Title: ZMO0681, CRISPR-associated helicase Cas3 family, Zymomonas mobilis

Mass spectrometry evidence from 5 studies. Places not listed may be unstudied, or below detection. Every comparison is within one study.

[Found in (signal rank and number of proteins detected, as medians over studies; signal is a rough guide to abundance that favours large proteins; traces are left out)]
cultured cells [no. 930 of 1500 (3 studies, 820 to 950)]

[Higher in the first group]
cellobiose-adapted growth vs glucose growth, in cell pellets of Zymomonas mobilis ZM4 expressing Caulobacter crescentus glycosyl hydrolase GH3: 1.8x (n=3)
sucrose-adapted growth vs glucose growth, in cell pellets of Zymomonas mobilis ZM4 expressing Caulobacter crescentus glycosyl hydrolase GH3: 1.5x (n=3)

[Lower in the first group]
oxygen exposure for 30 min vs anaerobic time zero, in Zymomonas mobilis ZM4 cultures in minimal glucose medium: 1.7x (n=3)
oxygen exposure for 60 min vs anaerobic time zero, in Zymomonas mobilis ZM4 cultures in minimal glucose medium: 2.2x (n=3)
oxygen exposure for 120 min vs anaerobic time zero, in Zymomonas mobilis ZM4 cultures in minimal glucose medium: 3.7x (n=3)
aerobic vs anaerobic growth, rich medium, growth phase, in Zymomonas mobilis ZM4 cells grown in rich medium with glucose: quantified only in RMG anaerobic growth (n=3)
ammonium-limited shift to N2 fixation (2 h) vs ammonium-replete control at 2 h, in anaerobic minimal-medium cultures of Zymomonas mobilis ZM4 grown on glucose: 1.5x (n=2)
50% hydrolysate vs minimal medium, in Zymomonas mobilis ZM4 cultures grown anaerobically: 2x (n=3)
100% hydrolysate vs minimal medium, in Zymomonas mobilis ZM4 cultures grown anaerobically: 1.9x (n=3)